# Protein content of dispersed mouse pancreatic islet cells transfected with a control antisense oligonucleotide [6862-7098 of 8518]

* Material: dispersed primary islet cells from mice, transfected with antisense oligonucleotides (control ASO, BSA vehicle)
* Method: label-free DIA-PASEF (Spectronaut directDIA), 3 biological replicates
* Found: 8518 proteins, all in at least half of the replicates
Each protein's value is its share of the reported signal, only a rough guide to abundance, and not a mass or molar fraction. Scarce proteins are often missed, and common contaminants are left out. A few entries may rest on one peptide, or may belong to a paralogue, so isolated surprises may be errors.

6862. Ltv1 (Protein LTV1 homolog) [Q6NSQ7] [8.5 ppm]
6863. Ppp1r3f (Protein phosphatase 1 regulatory subunit 3F) [Q9JIG4] [8.5 ppm]
6864. Col5a1 (Collagen alpha-1(V) chain) [O88207] [8.5 ppm]
6865. Pex13 (Peroxisomal membrane protein PEX13) [Q9D0K1] [8.5 ppm]
6866. Dhx33 (ATP-dependent RNA helicase DHX33) [Q80VY9] [8.5 ppm]
6867. Apom (Apolipoprotein M) [Q9Z1R3] [8.5 ppm]
6868. Zfp65 (Zinc finger protein 65) [Q91W94] [8.5 ppm]
6869. Pnpla2 (Patatin-like phospholipase domain-containing protein 2) [Q8BJ56] [8.5 ppm]
6870. Ugcg (Ceramide glucosyltransferase) [O88693] [8.5 ppm]
6871. Alg8 (Dolichyl pyrophosphate Glc1Man9GlcNAc2 alpha-1,3-glucosyltransferase) [Q6P8H8] [8.5 ppm]
6872. Cmc1 (COX assembly mitochondrial protein homolog) [Q9CPZ8] [8.5 ppm]
6873. Bex2 (Protein BEX2) [Q9WTZ8] [8.4 ppm]
6874. Zfp512b (Zinc finger protein 512B) [B7ZCR6] [8.4 ppm]
6875. Rftn1 (Raftlin) [Q6A0D4] [8.4 ppm]
6876. Mrpl54 (Large ribosomal subunit protein mL54) [Q9CPW3] [8.4 ppm]
6877. Ptgis (Prostacyclin synthase) [O35074] [8.4 ppm]
6878. Pdf (Peptide deformylase, mitochondrial) [S4R2K0] [8.4 ppm]
6879. Cep41 (Centrosomal protein of 41 kDa) [Q99NF3] [8.4 ppm]
6880. Mfsd10 (Major facilitator superfamily domain-containing protein 10) [Q9D2V8] [8.4 ppm]
6881. Srsf12 (Serine and arginine-rich splicing factor 12) [A3KG57] [8.4 ppm]
6882. Esrp2 (Epithelial splicing regulatory protein 2) [Q8K0G8] [8.4 ppm]
6883. Utp3 (Something about silencing protein 10) [Q9JI13] [8.4 ppm]
6884. Emsy (BRCA2-interacting transcriptional repressor EMSY) [Q8BMB0] [8.4 ppm]
6885. Dclk2 (Serine/threonine-protein kinase DCLK2) [Q6PGN3] [8.4 ppm]
6886. Dach1 (Dachshund homolog 1) [Q9QYB2] [8.4 ppm]
6887. Plpp3 (Phospholipid phosphatase 3) [Q99JY8] [8.4 ppm]
6888. Cdr2l (Cerebellar degeneration-related protein 2-like) [A2A6T1] [8.4 ppm]
6889. Il9 (Interleukin-9) [P15247] [8.4 ppm]
6890. Nbr1 (Next to BRCA1 gene 1 protein) [P97432] [8.4 ppm]
6891. Morc2a (ATPase MORC2A) [Q69ZX6] [8.4 ppm]
6892. Dgkz (Diacylglycerol kinase) [A2AHK0] [8.4 ppm]
6893. Mindy3 (Ubiquitin carboxyl-terminal hydrolase MINDY-3) [Q9CV28] [8.3 ppm]
6894. Znf76 (Zinc finger protein 76) [Q8BMU0] [8.3 ppm]
6895. C1qa (Complement C1q subcomponent subunit A) [P98086] [8.3 ppm]
6896. Mpv17l2 (Mpv17-like protein 2) [Q8VIK2] [8.3 ppm]
6897. Polr1f (DNA-directed RNA polymerase I subunit RPA43) [Q78WZ7] [8.3 ppm]
6898. Tut1 (Speckle targeted PIP5K1A-regulated poly(A) polymerase) [Q8R3F9] [8.3 ppm]
6899. Dcp1b (mRNA-decapping enzyme 1B) [Q3U564] [8.3 ppm]
6900. Pdk4 ([Pyruvate dehydrogenase (acetyl-transferring)] kinase isozyme 4, mitochondrial) [O70571] [8.3 ppm]
6901. Spry4 (Protein sprouty homolog 4) [Q9WTP2] [8.3 ppm]
6902. Vsig8 (V-set and immunoglobulin domain-containing protein 8) [Q6P3A4] [8.3 ppm]
6903. Enpp1 (Ectonucleotide pyrophosphatase/phosphodiesterase family member 1) [P06802] [8.3 ppm]
6904. Nprl2 (GATOR1 complex protein NPRL2) [Q9WUE4] [8.3 ppm]
6905. Fbxo42 (F-box only protein 42) [Q6PDJ6] [8.3 ppm]
6906. Tbc1d20 (TBC1 domain family member 20) [Q9D9I4] [8.3 ppm]
6907. Scarb1 (Scavenger receptor class B member 1) [Q61009] [8.3 ppm]
6908. Tmem101 (Transmembrane protein 101) [Q91VP7] [8.3 ppm]
6909. Prlr (Prolactin receptor) [Q08501] [8.3 ppm]
6910. Nfkbib (NF-kappa-B inhibitor beta) [Q60778] [8.2 ppm]
6911. Rab27b (Ras-related protein Rab-27B) [Q99P58] [8.2 ppm]
6912. Tank (TRAF family member-associated NF-kappa-B activator) [P70347] [8.2 ppm]
6913. Kdm6a (Lysine-specific demethylase 6A) [O70546] [8.2 ppm]
6914. Susd2 (Sushi domain-containing protein 2) [Q9DBX3] [8.2 ppm]
6915. Irs2 (Insulin receptor substrate 2) [P81122] [8.2 ppm]
6916. Uxt (Protein UXT) [Q9WTZ0] [8.2 ppm]
6917. Scnm1 (Sodium channel modifier 1) [Q8K136] [8.2 ppm]
6918. Atp5mc1 (ATP synthase F(0) complex subunit C1, mitochondrial) [Q9CR84] [8.2 ppm]
6919. Ndfip1 (NEDD4 family-interacting protein 1) [Q8R0W6] [8.2 ppm]
6920. Sp2 (Transcription factor Sp2) [Q9D2H6] [8.2 ppm]
6921. Zdhhc12 (Palmitoyltransferase ZDHHC12) [Q8VC90] [8.2 ppm]
6922. Disp2 (Protein dispatched homolog 2) [Q8CIP5] [8.2 ppm]
6923. Rtf1 (RNA polymerase-associated protein RTF1 homolog) [A2AQ19] [8.2 ppm]
6924. F3 (Tissue factor) [P20352] [8.2 ppm]
6925. Arl13b (ADP-ribosylation factor-like protein 13B) [Q640N2] [8.2 ppm]
6926. Pard6b (Partitioning defective 6 homolog beta) [Q9JK83] [8.2 ppm]
6927. Homer1 (Homer protein homolog 1) [Q9Z2Y3] [8.1 ppm]
6928. Kmt2c (Histone-lysine N-methyltransferase 2C) [Q8BRH4] [8.1 ppm]
6929. Prr12 (Proline-rich protein 12) [E9PYL2] [8.1 ppm]
6930. Znf143 (Zinc finger protein 143) [O70230] [8.1 ppm]
6931. Mief1 (Mitochondrial dynamics protein MID51) [Q8BGV8] [8.1 ppm]
6932. Cyp2d22 (Cytochrome P450) [Q9JKY7] [8.1 ppm]
6933. Lrfn3 (Leucine-rich repeat and fibronectin type-III domain-containing protein 3) [Q8BLY3] [8.1 ppm]
6934. Ipcef1 (Interactor protein for cytohesin exchange factors 1) [Q5DU31] [8.1 ppm]
6935. Ndfip2 (NEDD4 family-interacting protein 2) [Q91ZP6] [8.1 ppm]
6936. Ccdc174 (Coiled-coil domain-containing protein 174) [Q3U155] [8.1 ppm]
6937. Jmjd1c (Probable JmjC domain-containing histone demethylation protein 2C) [Q69ZK6] [8.1 ppm]
6938. Frs2 (Fibroblast growth factor receptor substrate 2) [Q8C180] [8.1 ppm]
6939. Me3 (NADP-dependent malic enzyme, mitochondrial) [Q8BMF3] [8.1 ppm]
6940. Meaf6 (Chromatin modification-related protein MEAF6) [Q2VPQ9] [8.1 ppm]
6941. Anapc10 (Anaphase-promoting complex subunit 10) [Q8K2H6] [8.1 ppm]
6942. Plgrkt (Plasminogen receptor (KT)) [Q9D3P8] [8.1 ppm]
6943. Klhl32 (Kelch-like 32) [A2AJX0] [8.1 ppm]
6944. Fam117a (Protein FAM117A) [Q7TNF9] [8.1 ppm]
6945. Rsrc1 (Serine/Arginine-related protein 53) [Q9DBU6] [8.1 ppm]
6946. Yipf1 (Protein YIPF1) [Q91VU1] [8.1 ppm]
6947. Nrbp2 (Nuclear receptor-binding protein 2) [Q91V36] [8.1 ppm]
6948. Dock1 (Dedicator of cytokinesis protein 1) [Q8BUR4] [8.1 ppm]
6949. Flywch1 (FLYWCH-type zinc finger-containing protein 1) [Q8CI03] [8.1 ppm]
6950. Dstyk (Dual serine/threonine and tyrosine protein kinase) [Q6XUX1] [8.1 ppm]
6951. Met (Hepatocyte growth factor receptor) [P16056] [8.1 ppm]
6952. Rac2 (Ras-related C3 botulinum toxin substrate 2) [Q05144] [8.1 ppm]
6953. Usp38 (Ubiquitin carboxyl-terminal hydrolase 38) [Q8BW70] [8.1 ppm]
6954. Q8R092 (Protein C1orf43 homolog) [8.1 ppm]
6955. Irf2 (Interferon regulatory factor 2) [P23906] [8.1 ppm]
6956. Stmn3 (Stathmin-3) [O70166] [8.1 ppm]
6957. Kcnh2 (Voltage-gated inwardly rectifying potassium channel KCNH2) [O35219] [8.1 ppm]
6958. Fgd1 (FYVE, RhoGEF and PH domain-containing protein 1) [P52734] [8.1 ppm]
6959. Lztr1 (Leucine-zipper-like transcriptional regulator 1) [Q9CQ33] [8 ppm]
6960. Numbl (Numb-like protein) [O08919] [8 ppm]
6961. Cdkn1a (Cyclin-dependent kinase inhibitor 1) [P39689] [8 ppm]
6962. Usp40 (Ubiquitin carboxyl-terminal hydrolase 40) [Q8BWR4] [8 ppm]
6963. Plekha7 (Pleckstrin homology domain-containing family A member 7) [Q3UIL6] [8 ppm]
6964. Polr1d (DNA-directed RNA polymerases I and III subunit RPAC2) [P97304] [8 ppm]
6965. Acvr1b (Activin receptor type-1B) [Q61271] [8 ppm]
6966. Rnaseh2a (Ribonuclease H2 subunit A) [Q9CWY8] [8 ppm]
6967. Klhl36 (Kelch-like protein 36) [Q8R124] [8 ppm]
6968. Rpusd4 (Pseudouridylate synthase RPUSD4, mitochondrial) [Q9CWX4] [8 ppm]
6969. Cpeb2 (Cytoplasmic polyadenylation element-binding protein 2) [Q812E0] [8 ppm]
6970. Hip1 (Huntingtin-interacting protein 1) [Q8VD75] [8 ppm]
6971. Fam171a1 (Family with sequence similarity 171, member A1) [A2ATK9] [8 ppm]
6972. Mnat1 (CDK-activating kinase assembly factor MAT1) [P51949] [8 ppm]
6973. Nsun5 (28S rRNA (cytosine-C(5))-methyltransferase) [Q8K4F6] [8 ppm]
6974. Wrap53 (Telomerase Cajal body protein 1) [Q8VC51] [8 ppm]
6975. Gipr (Gastric inhibitory polypeptide receptor) [Q0P543] [8 ppm]
6976. Fbxl8 (F-box/LRR-repeat protein 8) [Q8CIG9] [8 ppm]
6977. Ube2f (NEDD8-conjugating enzyme UBE2F) [Q9CY34] [8 ppm]
6978. Tmbim1 (Protein lifeguard 3) [Q8BJZ3] [8 ppm]
6979. Cdk12 (Cyclin-dependent kinase 12) [Q14AX6] [8 ppm]
6980. Fblim1 (Filamin-binding LIM protein 1) [Q71FD7] [8 ppm]
6981. Ddhd1 (DDHD domain containing 1) [E9QQ38] [8 ppm]
6982. Arhgef40 (Rho guanine nucleotide exchange factor 40) [Q3UPH7] [8 ppm]
6983. Stard4 (StAR-related lipid transfer protein 4) [Q99JV5] [8 ppm]
6984. Mical1 ([F-actin]-monooxygenase MICAL1) [Q8VDP3] [8 ppm]
6985. Ifit2 (Ifit2 protein) [Q6GTM0] [8 ppm]
6986. Ankrd13c (Ankyrin repeat domain-containing protein 13C) [Q3UX43] [7.9 ppm]
6987. Rilpl1 (RILP-like protein 1) [Q9JJC6] [7.9 ppm]
6988. St18 (Suppression of tumorigenicity 18 protein) [Q80TY4] [7.9 ppm]
6989. Ppp1r14b (Protein phosphatase 1 regulatory subunit 14B) [Q62084] [7.9 ppm]
6990. Lyar (Cell growth-regulating nucleolar protein) [Q08288] [7.9 ppm]
6991. Aass (Alpha-aminoadipic semialdehyde synthase, mitochondrial) [Q99K67] [7.9 ppm]
6992. Hnf4a (Hepatocyte nuclear factor 4-alpha) [P49698] [7.9 ppm]
6993. Guf1 (Translation factor Guf1, mitochondrial) [Q8C3X4] [7.9 ppm]
6994. Cnnm4 (Metal transporter CNNM4) [Q69ZF7] [7.9 ppm]
6995. Sdc3 (Syndecan-3) [Q64519] [7.9 ppm]
6996. Dpy19l4 (Probable C-mannosyltransferase DPY19L4) [A2AJQ3] [7.9 ppm]
6997. Zdhhc21 (Palmitoyltransferase ZDHHC21) [Q9D270] [7.9 ppm]
6998. Rasgrf1 (Ras-specific guanine nucleotide-releasing factor 1) [P27671] [7.9 ppm]
6999. Tyms (Thymidylate synthase) [P07607] [7.9 ppm]
7000. Togaram1 (TOG array regulator of axonemal microtubules protein 1) [Q6A070] [7.9 ppm]
7001. Zfhx2 (Zinc finger homeobox protein 2) [Q2MHN3] [7.9 ppm]
7002. Snta1 (Alpha-1-syntrophin) [Q61234] [7.9 ppm]
7003. Rb1cc1 (RB1-inducible coiled-coil protein 1) [Q9ESK9] [7.9 ppm]
7004. Rabif (Guanine nucleotide exchange factor MSS4) [Q91X96] [7.9 ppm]
7005. Gramd1b (Protein Aster-B) [Q80TI0] [7.9 ppm]
7006. Unc50 (Protein unc-50 homolog) [Q9CQ61] [7.9 ppm]
7007. Anks6 (Ankyrin repeat and SAM domain-containing protein 6) [Q6GQX6] [7.9 ppm]
7008. Eola1 (Protein EOLA1) [Q9D1F3] [7.9 ppm]
7009. Ces2g (Carboxylic ester hydrolase) [E9PV38] [7.9 ppm]
7010. Slco1a6 (Solute carrier organic anion transporter family member 1A6) [Q99J94] [7.9 ppm]
7011. Tada2b (Transcriptional adapter) [D3Z4Z0] [7.9 ppm]
7012. Tia1 (Cytotoxic granule associated RNA binding protein TIA1) [P52912] [7.9 ppm]
7013. Actr3b (Actin-related protein 3B) [Q641P0] [7.9 ppm]
7014. Zdhhc2 (Palmitoyltransferase ZDHHC2) [P59267] [7.9 ppm]
7015. Pfdn5 (Prefoldin subunit 5) [Q9WU28] [7.9 ppm]
7016. Prpf40b (Pre-mRNA processing factor 40B) [A0A0R4J1S2] [7.9 ppm]
7017. Aldh1a3 (Retinaldehyde dehydrogenase 3) [Q9JHW9] [7.8 ppm]
7018. Col4a2 (Collagen alpha-2(IV) chain) [P08122] [7.8 ppm]
7019. Nkrf (NF-kappa-B-repressing factor) [Q8BY02] [7.8 ppm]
7020. Kansl2 (KAT8 regulatory NSL complex subunit 2) [Q8BQR4] [7.8 ppm]
7021. Kifc1 (Kinesin-like protein KIFC1) [Q9QWT9] [7.8 ppm]
7022. Pef1 (Peflin) [Q8BFY6] [7.8 ppm]
7023. Bud13 (BUD13 homolog) [Q8R149] [7.8 ppm]
7024. Clcn4 (H(+)/Cl(-) exchange transporter 4) [Q61418] [7.8 ppm]
7025. Thbs3 (Thrombospondin-3) [Q05895] [7.8 ppm]
7026. Zfand6 (AN1-type zinc finger protein 6) [Q9DCH6] [7.8 ppm]
7027. Nap1l5 (Nucleosome assembly protein 1-like 5) [Q9JJF0] [7.8 ppm]
7028. S100a1 (S100 calcium binding protein A1) [D3YUT6] [7.8 ppm]
7029. Kansl3 (KAT8 regulatory NSL complex subunit 3) [A2RSY1] [7.8 ppm]
7030. Cetn3 (Centrin 3) [A0A286YDP0] [7.8 ppm]
7031. Tm7sf2 (Delta(14)-sterol reductase TM7SF2) [Q71KT5] [7.8 ppm]
7032. Slc29a4 (Equilibrative nucleoside transporter 4) [Q8R139] [7.8 ppm]
7033. Ctnnal1 (Alpha-catulin) [O88327] [7.8 ppm]
7034. Mllt3 (Protein AF-9) [A2AM29] [7.8 ppm]
7035. Ifi47 (GTP-binding protein) [Q61635] [7.8 ppm]
7036. Snph (Syntaphilin) [Q80U23] [7.8 ppm]
7037. Pagr1a (PAXIP1-associated glutamate-rich protein 1A) [Q99L02] [7.8 ppm]
7038. Ppp1r13b (Apoptosis-stimulating of p53 protein 1) [Q62415] [7.8 ppm]
7039. Syt11 (Synaptotagmin-11) [Q9R0N3] [7.8 ppm]
7040. Zbtb14 (Zinc finger and BTB domain-containing protein 14) [Q08376] [7.8 ppm]
7041. Fam76b (Protein FAM76B) [Q80XP8] [7.8 ppm]
7042. Rnf135 (E3 ubiquitin-protein ligase RNF135) [Q9CWS1] [7.8 ppm]
7043. Adcy9 (Adenylate cyclase type 9) [P51830] [7.8 ppm]
7044. Tmem209 (Transmembrane protein 209) [Q8BRG8] [7.8 ppm]
7045. Lmo1 (Rhombotin-1) [Q924W9] [7.7 ppm]
7046. B1ARW8 (Uncharacterized protein C1orf122 homolog) [7.7 ppm]
7047. Sap18 (Histone deacetylase complex subunit SAP18) [O55128] [7.7 ppm]
7048. Ppp1r16a (Protein phosphatase 1 regulatory subunit 16A) [Q923M0] [7.7 ppm]
7049. Rasa2 (Ras GTPase-activating protein 2) [P58069] [7.7 ppm]
7050. Rassf2 (Ras association domain-containing protein 2) [Q8BMS9] [7.7 ppm]
7051. Cpne8 (Copine-8) [Q9DC53] [7.7 ppm]
7052. Prim1 (DNA primase small subunit) [P20664] [7.7 ppm]
7053. Mafg (Transcription factor MafG) [O54790] [7.7 ppm]
7054. Gstm3 (Glutathione S-transferase Mu 3) [P19639] [7.7 ppm]
7055. Adat2 (tRNA-specific adenosine deaminase 2) [Q6P6J0] [7.7 ppm]
7056. Dnmbp (Dynamin-binding protein) [A0A0R4J055] [7.7 ppm]
7057. Dtnb (Dystrobrevin beta) [O70585] [7.7 ppm]
7058. Acot4 (Peroxisomal succinyl-coenzyme A thioesterase) [Q8BWN8] [7.7 ppm]
7059. Edil3 (EGF-like repeat and discoidin I-like domain-containing protein 3) [O35474] [7.7 ppm]
7060. Pycard (Apoptosis-associated speck-like protein containing a CARD) [Q9EPB4] [7.7 ppm]
7061. Pla2g4a (Cytosolic phospholipase A2) [P47713] [7.7 ppm]
7062. Zbtb33 (Transcriptional regulator Kaiso) [Q8BN78] [7.7 ppm]
7063. Sdk1 (Protein sidekick-1) [Q3UH53] [7.7 ppm]
7064. Mndal (Myeloid cell nuclear differentiation antigen-like protein) [D0QMC3] [7.7 ppm]
7065. Nop10 (H/ACA ribonucleoprotein complex subunit 3) [Q9CQS2] [7.7 ppm]
7066. Smurf2 (E3 ubiquitin-protein ligase SMURF2) [A2A5Z6] [7.7 ppm]
7067. Slc25a28 (Mitoferrin-2) [Q8R0Z5] [7.7 ppm]
7068. Gpatch2 (G patch domain-containing protein 2) [Q7TQC7] [7.6 ppm]
7069. Palmd (Palmdelphin) [Q9JHU2] [7.6 ppm]
7070. Iqsec1 (IQ motif and SEC7 domain-containing protein 1) [Q8R0S2] [7.6 ppm]
7071. Mfsd6 (Major facilitator superfamily domain containing 6) [D3Z183] [7.6 ppm]
7072. Dennd1b (DENN domain-containing protein 1B) [Q3U1T9] [7.6 ppm]
7073. Thap4 (Peroxynitrite isomerase THAP4) [Q6P3Z3] [7.6 ppm]
7074. Amigo2 (Amphoterin-induced protein 2) [Q80ZD9] [7.6 ppm]
7075. Slc41a3 (Solute carrier family 41 member 3) [Q921R8] [7.6 ppm]
7076. Sde2 (Splicing regulator SDE2) [Q8K1J5] [7.6 ppm]
7077. Per1 (Period circadian protein homolog 1) [O35973] [7.6 ppm]
7078. Ak5 (Adenylate kinase isoenzyme 5) [Q920P5] [7.6 ppm]
7079. Dlgap1 (Disks large-associated protein 1) [Q9D415] [7.6 ppm]
7080. Ezh1 (Histone-lysine N-methyltransferase EZH1) [P70351] [7.6 ppm]
7081. Nphp1 (Nephrocystin-1) [Q9QY53] [7.6 ppm]
7082. Ndrg4 (Protein NDRG4) [Q8BTG7] [7.6 ppm]
7083. Nabp2 (SOSS complex subunit B1) [Q8R2Y9] [7.6 ppm]
7084. Spock3 (Testican-3) [Q8BKV0] [7.6 ppm]
7085. Atn1 (Atrophin-1) [O35126] [7.6 ppm]
7086. Irf9 (Interferon regulatory factor 9) [Q61179] [7.6 ppm]
7087. Th (Tyrosine 3-monooxygenase) [P24529] [7.6 ppm]
7088. Myo19 (Unconventional myosin-XIX) [Q5SV80] [7.6 ppm]
7089. Polr1b (DNA-directed RNA polymerase I subunit RPA2) [P70700] [7.6 ppm]
7090. Commd4 (COMM domain-containing protein 4) [Q9CQ02] [7.6 ppm]
7091. Fbxl3 (F-box/LRR-repeat protein 3) [Q8C4V4] [7.6 ppm]
7092. Slc1a4 (Neutral amino acid transporter A) [O35874] [7.6 ppm]
7093. Trit1 (tRNA dimethylallyltransferase) [Q80UN9] [7.6 ppm]
7094. Rnaseh2c (Ribonuclease H2 subunit C) [Q9CQ18] [7.6 ppm]
7095. 5031439G07Rik (Uncharacterized protein KIAA0930 homolog) [Q3UE31] [7.6 ppm]
7096. Jag2 (Protein jagged-2) [Q9QYE5] [7.6 ppm]
7097. Rfxap (Regulatory factor X-associated protein) [Q8VCG9] [7.6 ppm]
7098. Sh3bgrl2 (SH3 domain-binding glutamic acid-rich-like protein 2) [Q8BG73] [7.6 ppm]